Dual oxidase maturation factor 2 (Duoxa2) in Mus musculus

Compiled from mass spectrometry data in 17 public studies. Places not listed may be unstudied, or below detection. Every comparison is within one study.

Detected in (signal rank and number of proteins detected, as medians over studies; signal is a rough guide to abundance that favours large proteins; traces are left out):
• feces (microbial community with Mus musculus)  #440 of 750 (1 study)
• colon epithelial cells  #2000 of 6800 (3 studies, 1600 to 2200)
• small intestine epithelium  #1900 of 4900 (1 study)
• colon epithelium (Mus musculus with Citrobacter rodentium)  #2400 of 6300 (1 study)
• intestinal epithelial cells  #3000 of 7300 (1 study)
• ileum  #2900 of 6100 (1 study)
• colon  #3800 of 8800 (3 studies, 3700 to 5600)
• gastric epithelial cells  #2700 of 4400 (1 study)
• small intestine  #4000 of 6900 (1 study)

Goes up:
• epithelial Dhps deletion vs floxed control, both infected with Citrobacter rodentium [isolated colonic epithelial cells of mice]: 7.4x (n=3)
• wild-type C. rodentium-attached cells (6 dpi) vs uninfected [EpCAM+ colonic epithelial cells sorted from distal colon of C57BL/6 mice]: 7.6x (n=3)
• CRM12 C. rodentium-attached cells (6 dpi) vs uninfected [EpCAM+ colonic epithelial cells sorted from distal colon of C57BL/6 mice]: 7.2x (n=3)
• C. rodentium-attached vs non-attached cells, wild-type infection at 6 dpi [EpCAM+ colonic epithelial cells sorted from distal colon of C57BL/6 mice]: 1.5x (n=3)
• C. rodentium-attached vs non-attached cells, CRM12 infection at 6 dpi [EpCAM+ colonic epithelial cells sorted from distal colon of C57BL/6 mice]: 1.5x (n=3)
• treated vs untreated [distal colon of mice]: 5.1x (n=8)
• Hpb infection (day 14) vs naive, in control mice [duodenum of adult MCPT5WT x ST2f/f littermate control mice]: quantified only in Control infected (n=4)
• Hpb infection (day 14) vs naive, in mast cell ST2 cKO mice [duodenum of adult MCPT5Cre x ST2f/f mast cell ST2 conditional knockout mice]: quantified only in cKO infected (n=4)
• wild-type Citrobacter rodentium infection vs uninfected [intestinal epithelial cells isolated from the colon of mice]: 3.8x (n=2)
• treated vs untreated [proximal colon of mice]: 2.9x (n=8)

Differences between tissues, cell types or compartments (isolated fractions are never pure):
• villi vs crypts, both pair-fed [Mus musculus]: 1.7x higher (n=7)